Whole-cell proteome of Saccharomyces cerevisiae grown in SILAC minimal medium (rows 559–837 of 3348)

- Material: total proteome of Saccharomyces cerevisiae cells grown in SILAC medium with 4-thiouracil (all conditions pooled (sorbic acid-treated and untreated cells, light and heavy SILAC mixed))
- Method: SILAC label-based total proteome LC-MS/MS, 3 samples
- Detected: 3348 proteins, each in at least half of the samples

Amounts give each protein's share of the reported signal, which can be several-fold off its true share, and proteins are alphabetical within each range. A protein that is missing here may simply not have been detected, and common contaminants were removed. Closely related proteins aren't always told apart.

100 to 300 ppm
AAH1 (Adenine deaminase) [P53909]; ABF2 (ARS-binding factor 2, mitochondrial) [Q02486]; ADE2 (Phosphoribosylaminoimidazole carboxylase) [P21264]; AIP1 (Actin-interacting protein 1) [P46680]; ALO1 (D-arabinono-1,4-lactone oxidase) [P54783]; APT1 (Adenine phosphoribosyltransferase 1) [P49435]; ARG3 (Ornithine carbamoyltransferase) [P05150]; ARG8 (Acetylornithine aminotransferase, mitochondrial) [P18544]; ARX1 (Probable metalloprotease ARX1) [Q03862]; ATP3 (ATP synthase subunit gamma, mitochondrial) [P38077]; ATP5 (ATP synthase subunit 5, mitochondrial) [P09457]; BCY1 (cAMP-dependent protein kinase regulatory subunit) [P07278]; BEM2 (GTPase-activating protein BEM2/IPL2) [P39960]; BNA1 (3-hydroxyanthranilate 3,4-dioxygenase) [P47096]; CCP1 (Cytochrome c peroxidase, mitochondrial) [P00431]; CDC12 (Cell division control protein 12) [P32468]; CDC3 (Cell division control protein 3) [P32457]; CDC39 (General negative regulator of transcription subunit 1) [P25655]; CKA2 (Casein kinase II subunit alpha') [P19454]; CMD1 (Calmodulin) [P06787]; CPR5 (Peptidyl-prolyl cis-trans isomerase D) [P35176]; CPS1 (Carboxypeptidase S) [P27614]; CRN1 (Coronin-like protein) [Q06440]; DBP5 (ATP-dependent RNA helicase DBP5) [P20449]; DCS1 (m7GpppX diphosphatase) [Q06151]; DDR48 (Stress protein DDR48) [P18899]; ELO3 (Fatty acid elongase 3) [P40319]; EMP24 (Endosomal protein P24B) [P32803]; ERB1 (Ribosome biogenesis protein ERB1) [Q04660].
ERG11 (Lanosterol 14-alpha demethylase CYP51) [P10614]; ERG4 (Delta(24(24(1)))-sterol reductase ERG4) [P25340]; ESC1 (Silent chromatin protein ESC1) [Q03661]; EXG1 (Glucan 1,3-beta-glucosidase I/II) [P23776]; FAA4 (Long-chain-fatty-acid--CoA ligase 4) [P47912]; FET3 (Iron transport multicopper oxidase FET3) [P38993]; FSH1 (Family of serine hydrolases 1) [P38777]; GAS3 (Probable 1,3-beta-glucanosyltransferase GAS3) [Q03655]; GCN20 (Protein GCN20) [P43535]; GCS1 (ADP-ribosylation factor GTPase-activating protein GCS1) [P35197]; GCV1 (Aminomethyltransferase, mitochondrial) [P48015]; GGA2 (ADP-ribosylation factor-binding protein GGA2) [P38817]; GNP1 (High-affinity glutamine permease) [P48813]; GPD2 (Glycerol-3-phosphate dehydrogenase [NAD(+)] 2, mitochondrial) [P41911]; HHT1 (Histone H3) [P61830]; HNT1 (Adenosine 5'-monophosphoramidase HNT1) [Q04344]; HPT1 (Hypoxanthine-guanine phosphoribosyltransferase) [Q04178]; HSP10 (10 kDa heat shock protein, mitochondrial) [P38910]; HSP78 (Heat shock protein 78, mitochondrial) [P33416]; IDI1 (Isopentenyl-diphosphate delta-isomerase) [P15496]; IMD4 (Inosine-5'-monophosphate dehydrogenase 4) [P50094]; IVY1 (Protein IVY1) [Q04934]; KRE2 (Glycolipid 2-alpha-mannosyltransferase) [P27809]; KTR1 (Alpha-1,2 mannosyltransferase KTR1) [P27810]; LAP3 (Cysteine proteinase 1, mitochondrial) [Q01532]; LHP1 (La protein homolog) [P33399]; MCK1 (Protein kinase MCK1) [P21965]; MCR1 (NADH-cytochrome b5 reductase 2) [P36060]; MDH3 (Malate dehydrogenase, peroxisomal) [P32419].
MLC1 (Myosin light chain 1) [P53141]; MLP1 (Protein MLP1) [Q02455]; MRP8 (Uncharacterized protein MRP8) [P35719]; MRT4 (Ribosome assembly factor MRT4) [P33201]; MTR4 (ATP-dependent RNA helicase DOB1) [P47047]; NAT1 (N-terminal acetyltransferase A complex subunit NAT1) [P12945]; NCE102 (Non-classical export protein 2) [Q12207]; NCE103 (Carbonic anhydrase) [P53615]; NIF3 (NGG1-interacting factor 3) [P53081]; NIP7 (60S ribosome subunit biogenesis protein NIP7) [Q08962]; NMD3 (60S ribosomal export protein NMD3) [P38861]; NOC2 (Nucleolar complex protein 2) [P39744]; NOG1 (Nucleolar GTP-binding protein 1) [Q02892]; NOP7 (Pescadillo homolog) [P53261]; NSP1 (Nucleoporin NSP1) [P14907]; NTH1 (Cytosolic neutral trehalase) [P32356]; NUG1 (Nuclear GTP-binding protein NUG1) [P40010]; NUP188 (Nucleoporin NUP188) [P52593]; PAN5 (2-dehydropantoate 2-reductase) [P38787]; PDR1 (Transcription factor PDR1) [P12383]; PEX11 (Peroxisomal membrane protein PMP27) [Q12462]; PFY1 (Profilin) [P07274]; PGM1 (Phosphoglucomutase 1) [P33401]; PGM2 (Phosphoglucomutase 2) [P37012]; PHO3 (Constitutive acid phosphatase) [P24031]; PIM1 (Lon protease homolog, mitochondrial) [P36775]; PMT4 (Dolichyl-phosphate-mannose--protein mannosyltransferase 4) [P46971]; PNC1 (Nicotinamidase) [P53184]; POB3 (FACT complex subunit POB3) [Q04636].
POL30 (Proliferating cell nuclear antigen) [P15873]; POL5 (rDNA transcriptional regulator POL5) [P39985]; POM152 (Nucleoporin POM152) [P39685]; PRD1 (Saccharolysin) [P25375]; PRE6 (Proteasome subunit alpha type-4) [P40303]; PRE8 (Proteasome subunit alpha type-2) [P23639]; PRE9 (Proteasome subunit alpha type-3) [P23638]; PRS1 (Ribose-phosphate pyrophosphokinase 1) [P32895]; PRS3 (Ribose-phosphate pyrophosphokinase 3) [P38689]; PSE1 (Importin subunit beta-3) [P32337]; PTC2 (Protein phosphatase 2C homolog 2) [P39966]; PUB1 (Nuclear and cytoplasmic polyadenylated RNA-binding protein PUB1) [P32588]; QRI1 (UDP-N-acetylglucosamine pyrophosphorylase) [P43123]; RDL1 (Thiosulfate:glutathione sulfurtransferase) [Q12305]; RET2 (Coatomer subunit delta) [P43621]; RIM1 (Single-stranded DNA-binding protein RIM1, mitochondrial) [P32445]; RPL21B (Large ribosomal subunit protein eL21B) [Q12672]; RPL26A (Large ribosomal subunit protein uL24A) [P05743]; RPL37A (Large ribosomal subunit protein eL37A) [P49166]; RPN11 (Ubiquitin carboxyl-terminal hydrolase RPN11) [P43588]; RPN3 (26S proteasome regulatory subunit RPN3) [P40016]; RPN6 (26S proteasome regulatory subunit RPN6) [Q12377]; RPN8 (26S proteasome regulatory subunit RPN8) [Q08723]; RPT2 (26S proteasome regulatory subunit 4 homolog) [P40327]; RPT4 (26S proteasome subunit RPT4) [P53549]; RPT6 (26S proteasome regulatory subunit 8 homolog) [Q01939]; RSP5 (E3 ubiquitin-protein ligase RSP5) [P39940]; RVB2 (RuvB-like protein 2) [Q12464]; RVS167 (Reduced viability upon starvation protein 167) [P39743].
SBA1 (Co-chaperone protein SBA1) [P28707]; SEC18 (Vesicular-fusion protein SEC18) [P18759]; SEC63 (Protein translocation protein SEC63) [P14906]; SFA1 (S-(hydroxymethyl)glutathione dehydrogenase) [P32771]; SKI8 (Antiviral protein SKI8) [Q02793]; SLA1 (Actin cytoskeleton-regulatory complex protein SLA1) [P32790]; SNQ2 (Protein SNQ2) [P32568]; SOD2 (Superoxide dismutase [Mn], mitochondrial) [P00447]; SPC110 (Spindle pole body component 110) [P32380]; SRP54 (Signal recognition particle subunit SRP54) [P20424]; SSD1 (Protein SSD1) [P24276]; STE24 (CAAX prenyl protease 1) [P47154]; SUI1 (Eukaryotic translation initiation factor eIF-1) [P32911]; SXM1 (Importin beta SMX1) [Q04175]; TPS2 (Trehalose-phosphatase) [P31688]; TRA1 (SAGA complex/NuA4 acetyltransferase complex subunit TRA1) [P38811]; TRM3 (tRNA (guanosine(18)-2'-O)-methyltransferase) [Q07527]; TUP1 (General transcriptional corepressor TUP1) [P16649]; UBP6 (Ubiquitin carboxyl-terminal hydrolase 6) [P43593]; UFD4 (Ubiquitin fusion degradation protein 4) [P33202]; URB1 (Nucleolar pre-ribosomal-associated protein 1) [P34241]; USO1 (Intracellular protein transport protein USO1) [P25386]; VAC8 (Vacuolar protein 8) [P39968]; VMA8 (V-type proton ATPase subunit D) [P32610]; VTC2 (Vacuolar transporter chaperone complex subunit 2) [P43585]; WBP1 (Dolichyl-diphosphooligosaccharide--protein glycosyltransferase subunit WBP1) [P33767]; YAR1 (Ankyrin repeat-containing protein YAR1) [P46683]; YBT1 (ATP-dependent bile acid permease) [P32386]; YCF1 (Metal resistance protein YCF1) [P39109].
YER156C (MYG1 protein YER156C) [P40093]; YGR054W (Eukaryotic translation initiation factor 2A) [P53235]; YIP3 (Prenylated Rab acceptor 1) [P53633]; YLR179C (Uncharacterized protein YLR179C) [Q06252]; YPT31 (GTP-binding protein YPT31/YPT8) [P38555]; YPT7 (Ypt/Rab-type GTPase YPT7) [P32939]; ZPR1 (Zinc finger chaperone ZPR1) [P53303]; ZRC1 (Vacuolar zinc transporter ZRC1) [P20107].

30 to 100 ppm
AAC1 (ADP,ATP carrier protein 1) [P04710]; AAP1 (Alanine/arginine aminopeptidase) [P37898]; ABP140 (tRNA(Thr) (cytosine(32)-N(3))-methyltransferase) [Q08641]; AIM45 (Probable electron transfer flavoprotein subunit alpha, mitochondrial) [Q12480]; APE1 (Vacuolar aminopeptidase 1) [P14904]; ARC19 (Actin-related protein 2/3 complex subunit 4) [P33204]; ARO9 (Aromatic amino acid aminotransferase 2) [P38840]; ATP7 (ATP synthase subunit d, mitochondrial) [P30902]; AYR1 (NADPH-dependent 1-acyldihydroxyacetone phosphate reductase) [P40471]; BLM10 (Proteasome activator BLM10) [P43583]; BMS1 (Ribosome biogenesis protein BMS1) [Q08965]; BNA3 (Probable kynurenine--oxoglutarate transaminase BNA3) [P47039]; CAF20 (Cap-associated protein CAF20) [P12962]; CDC10 (Cell division control protein 10) [P25342]; CDC37 (Hsp90 co-chaperone Cdc37) [P06101]; CHD1 (Chromo domain-containing protein 1) [P32657]; CHO1 (CDP-diacylglycerol--serine O-phosphatidyltransferase) [P08456]; CHS5 (Chitin biosynthesis protein CHS5) [Q12114]; CPR3 (Peptidyl-prolyl cis-trans isomerase C, mitochondrial) [P25719].
CRP1 (Cruciform DNA-recognizing protein 1) [P38845]; CTR9 (RNA polymerase-associated protein CTR9) [P89105]; DBP3 (ATP-dependent RNA helicase DBP3) [P20447]; ECM16 (Probable ATP-dependent RNA helicase DHR1) [Q04217]; EIS1 (Eisosome protein 1) [Q05050]; EMC1 (ER membrane protein complex subunit 1) [P25574]; EMP47 (Protein EMP47) [P43555]; ERG1 (Squalene epoxidase ERG1) [P32476]; ERG26 (Sterol-4-alpha-carboxylate 3-dehydrogenase ERG26, decarboxylating) [P53199]; ERV29 (ER-derived vesicles protein ERV29) [P53337]; ETR1 (Enoyl-[acyl-carrier-protein] reductase, mitochondrial) [P38071]; FCY1 (Cytosine deaminase) [Q12178]; FPR4 (FK506-binding protein 4) [Q06205]; GAR1 (H/ACA ribonucleoprotein complex subunit GAR1) [P28007]; GEA2 (ARF guanine-nucleotide exchange factor 2) [P39993]; GET4 (Golgi to ER traffic protein 4) [Q12125]; GPX2 (Glutathione peroxidase-like peroxiredoxin 2) [P38143]; GRX1 (Glutaredoxin-1) [P25373]; HAM1 (Inosine triphosphate pyrophosphatase) [P47119].
HCR1 (Eukaryotic translation initiation factor 3 subunit J) [Q05775]; HEF3 (Elongation factor 3B) [P53978]; HEK2 (Heterogeneous nuclear rnp K-like protein 2) [P38199]; HEM2 (Delta-aminolevulinic acid dehydratase) [P05373]; HGH1 (Protein HGH1) [P48362]; HMF1 (Protein HMF1) [P40037]; HOG1 (Mitogen-activated protein kinase HOG1) [P32485]; HRP1 (Nuclear polyadenylated RNA-binding protein 4) [Q99383]; HSL1 (Probable serine/threonine-protein kinase HSL1) [P34244]; HSP31 (Glutathione-independent glyoxalase HSP31) [Q04432]; IFA38 (Very-long-chain 3-oxoacyl-CoA reductase) [P38286]; ISW1 (ISWI chromatin-remodeling complex ATPase ISW1) [P38144]; KRE6 (Beta-glucan synthesis-associated protein KRE6) [P32486]; LAP2 (Leucine aminopeptidase 2) [Q10740]; MET10 (Sulfite reductase [NADPH] flavoprotein component) [P39692]; MET22 (3'(2'),5'-bisphosphate nucleotidase) [P32179]; MET3 (Sulfate adenylyltransferase) [P08536]; MTD1 (Methylenetetrahydrofolate dehydrogenase [NAD(+)]) [Q02046]; NCR1 (NPC intracellular sterol transporter 1-related protein 1) [Q12200].
NHP2 (H/ACA ribonucleoprotein complex subunit NHP2) [P32495]; NOP2 (25S rRNA (cytosine(2870)-C(5))-methyltransferase) [P40991]; NUP133 (Nucleoporin NUP133) [P36161]; NUP157 (Nucleoporin NUP157) [P40064]; NUP2 (Nucleoporin NUP2) [P32499]; OAC1 (Mitochondrial oxaloacetate transport protein) [P32332]; OXP1 (5-oxoprolinase) [P28273]; PDR16 (Phosphatidylinositol transfer protein PDR16) [P53860]; PEP1 (Vacuolar protein sorting/targeting protein VPS10) [P32319]; PEX25 (Peroxisomal membrane protein PEX25) [Q02969]; PGA3 (Plasma membrane-associated coenzyme Q6 reductase PGA3) [Q12746]; PHB1 (Prohibitin-1) [P40961]; PHO13 (4-nitrophenylphosphatase) [P19881]; PNP1 (Purine nucleoside phosphorylase) [Q05788]; PRC1 (Carboxypeptidase Y) [P00729]; PRE1 (Proteasome subunit beta type-4) [P22141]; PRE2 (Proteasome subunit beta type-5) [P30656]; PRS5 (Ribose-phosphate pyrophosphokinase 5) [Q12265]; PUS1 (tRNA pseudouridine synthase 1) [Q12211].
QNS1 (Glutamine-dependent NAD(+) synthetase) [P38795]; RAD23 (UV excision repair protein RAD23) [P32628]; RAP1 (DNA-binding protein RAP1) [P11938]; RFA1 (Replication factor A protein 1) [P22336]; RFS1 (Protein RFS1) [P38234]; RIB3 (3,4-dihydroxy-2-butanone 4-phosphate synthase) [Q99258]; RPB8 (DNA-directed RNA polymerases I, II, and III subunit RPABC3) [P20436]; RPN10 (26S proteasome regulatory subunit RPN10) [P38886]; RPN12 (26S proteasome regulatory subunit RPN12) [P32496]; RPS21B (Small ribosomal subunit protein eS21B) [Q3E754]; RPT3 (26S proteasome regulatory subunit 6B homolog) [P33298]; RRB1 (Ribosome assembly protein RRB1) [Q04225]; RVS161 (Reduced viability upon starvation protein 161) [P25343]; SCW4 (Probable family 17 glucosidase SCW4) [P53334]; SEC16 (COPII coat assembly protein SEC16) [P48415]; SEC17 (Alpha-soluble NSF attachment protein) [P32602]; SEC72 (Translocation protein SEC72) [P39742]; SEN1 (Helicase SEN1) [Q00416]; SFB2 (SED5-binding protein 2) [P53953].
SHE10 (Outer spore wall assembly protein SHE10) [P53075]; SHP1 (UBX domain-containing protein 1) [P34223]; SLA2 (Protein SLA2) [P33338]; SPA2 (Protein SPA2) [P23201]; SRP40 (Suppressor protein SRP40) [P32583]; SRP68 (Signal recognition particle subunit SRP68) [P38687]; SSM4 (ERAD-associated E3 ubiquitin-protein ligase DOA10) [P40318]; SSO2 (Protein SSO2) [P39926]; STH1 (Nuclear protein STH1/NPS1) [P32597]; STO1 (Nuclear cap-binding protein complex subunit 1) [P34160]; SVF1 (Ceramide-binding protein SVF1) [Q05515]; TAF2 (Transcription initiation factor TFIID subunit 2) [P23255]; TCB2 (Tricalbin-2) [P48231]; TIF11 (Eukaryotic translation initiation factor 1A) [P38912]; TIF6 (Eukaryotic translation initiation factor 6) [Q12522]; TIM50 (Mitochondrial import inner membrane translocase subunit TIM50) [Q02776]; TOP2 (DNA topoisomerase 2) [P06786]; TPA1 (Prolyl 3,4-dihydroxylase TPA1) [P40032]; TPS3 (Trehalose synthase complex regulatory subunit TPS3) [P38426].
TRX1 (Thioredoxin-1) [P22217]; TSC13 (Very-long-chain enoyl-CoA reductase) [Q99190]; UBP2 (Ubiquitin carboxyl-terminal hydrolase 2) [Q01476]; UBR1 (E3 ubiquitin-protein ligase UBR1) [P19812]; UGA1 (4-aminobutyrate aminotransferase) [P17649]; URA6 (Uridylate kinase) [P15700]; VIP1 (Inositol hexakisphosphate and diphosphoinositol-pentakisphosphate kinase) [Q06685]; VMA10 (V-type proton ATPase subunit G) [P48836]; VPS74 (Vacuolar protein sorting-associated protein 74) [Q06385]; YET1 (Endoplasmic reticulum transmembrane protein 1) [P35723]; YGR130C (Uncharacterized protein YGR130C) [P53278]; YOL098C (Uncharacterized protein YOL098C) [Q12496].